Title: Eukaryotic translation initiation factor 3 subunit H (RHTO_05209), Rhodotorula toruloides

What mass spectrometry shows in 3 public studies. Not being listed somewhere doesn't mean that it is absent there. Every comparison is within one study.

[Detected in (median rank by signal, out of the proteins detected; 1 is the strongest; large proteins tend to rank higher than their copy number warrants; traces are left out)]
cultured cells	no. 510 of 2800 (3 studies, 320 to 1200)

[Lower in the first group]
Rhodotorula toruloides cells grown on xylose in batch bioreactors | 120 h stationary phase vs 48 h exponential phase | 2.1× (n=3)
Rhodotorula toruloides cells grown on xylose in batch bioreactors | 168 h late stationary phase vs 48 h exponential phase | 2× (n=3)